Arabidopsis thaliana At5g48900 (Probable pectate lyase 20)

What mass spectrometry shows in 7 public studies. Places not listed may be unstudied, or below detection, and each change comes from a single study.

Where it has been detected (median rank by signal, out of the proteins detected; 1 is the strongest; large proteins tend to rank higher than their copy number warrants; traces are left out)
* root [rank 4800 of 7300 (2 studies, 4300 to 5400)]

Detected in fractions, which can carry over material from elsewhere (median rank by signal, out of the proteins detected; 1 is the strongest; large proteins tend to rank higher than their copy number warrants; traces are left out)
* leaf, cell wall [rank 220 of 2300 (1 study)]

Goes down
* apoplastic cell wall-associated proteins extracted with CaCl2 from rosettes of Arabidopsis thaliana accession Col-0; cold acclimation vs non-acclimated: 1.7× (n=4)
* seedlings of Arabidopsis thaliana Col-0; 150 mM NaCl for 2 days vs untreated, in Col-0: 2.8× (n=3)
* Arabidopsis thaliana Col-0 plants; nitrogen starvation vs control with nitrogen: 1.6× (n=4)

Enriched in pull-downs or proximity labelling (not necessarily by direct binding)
* anti-GFP pull-downs from leaves of adult Arabidopsis thaliana plants inoculated with Pseudomonas syringae pv. tomato DC3000 (HopZ1a); YFP-RH3 pull-down vs untransformed control, Pst DC3000 (HopZ1a) inoculated: quantified only in RH3 HopZ1a (n=3)